## Rattus norvegicus Gucy1b1 (Guanylate cyclase soluble subunit beta-1) [P20595]

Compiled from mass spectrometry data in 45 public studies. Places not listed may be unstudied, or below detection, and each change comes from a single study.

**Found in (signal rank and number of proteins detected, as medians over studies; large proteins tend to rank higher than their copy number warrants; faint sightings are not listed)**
* lateral septum | rank 450 of 3800 (1 study)
* lung | rank 780 of 5100 (3 studies, 590 to 910)
* frontal cortex | rank 910 of 5800 (2 studies, 650 to 1200)
* nucleus accumbens | rank 1100 of 5900 (2 studies, 720 to 1500)
* neurointermediate lobe of pituitary | rank 1400 of 7000 (1 study)
* medial prefrontal cortex | rank 1200 of 4500 (1 study)
* medial amygdala | rank 1300 of 4500 (1 study)
* cerebral cortex | rank 1300 of 3900 (1 study)
* neocortex | rank 1200 of 3300 (1 study)
* brain | rank 1300 of 3300 (8 studies, middle half 1200 to 1600)
* cortical neurons | rank 1400 of 3300 (2 studies, 1200 to 1700)
* hippocampus | rank 1800 of 4600 (8 studies, middle half 1500 to 2100)
* kidney | rank 2100 of 6200 (4 studies, 1400 to 3400)
* spinal cord | rank 2100 of 6200 (3 studies, 2000 to 3800)
* glomerulus | rank 2100 of 6200 (1 study)
* heart | rank 2200 of 6400 (3 studies, 1300 to 4100)
* cardiomyocyte-neuron co-culture | rank 1500 of 2500 (1 study)
* spleen | rank 1700 of 2600 (1 study)
* cerebellum molecular layer | rank 2400 of 5100 (1 study)
* cultured neuronal cells | rank 2700 of 6300 (1 study)
* PC12 cells | rank 2200 of 3600 (3 studies, 780 to 2400)
* left atrium | rank 3000 of 5600 (1 study)
* right ventricle | rank 3000 of 5300 (1 study)
* cerebellar white matter | rank 2900 of 4900 (1 study)
* kidney tubules | rank 3200 of 5900 (1 study)
* left ventricle | rank 3100 of 5400 (1 study)
* right atrium | rank 3300 of 5700 (1 study)
* liver | rank 3000 of 4600 (3 studies, 2600 to 3200)
* primitive heart tube | rank 3800 of 7100 (1 study)

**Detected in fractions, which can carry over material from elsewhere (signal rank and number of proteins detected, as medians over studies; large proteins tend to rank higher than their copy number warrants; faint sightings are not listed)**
* frontal cortex, synaptosomes | rank 670 of 6700 (1 study)
* cultured neurons, membranes | rank 580 of 2300 (1 study)

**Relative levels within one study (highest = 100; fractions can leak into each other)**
* lung 100, brain 43, spleen 14, kidney 12, down to testis 3
* lung 100, kidney 24, skeletal muscle 11, testis 6

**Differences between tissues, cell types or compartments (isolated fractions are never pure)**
* Rattus norvegicus; kidney vs lung: 7.5x lower (n=8, technical repeats)
* Rattus norvegicus; tubules vs glomeruli, after ex vivo perifusion: 3x lower (n=3)
* Rattus norvegicus; liver vs brain: 5.2x lower (n=8, technical repeats)
* Rattus norvegicus; lung vs kidney: 3.9x higher (n=4)
* Rattus norvegicus; testis vs kidney: 3.5x lower (n=4)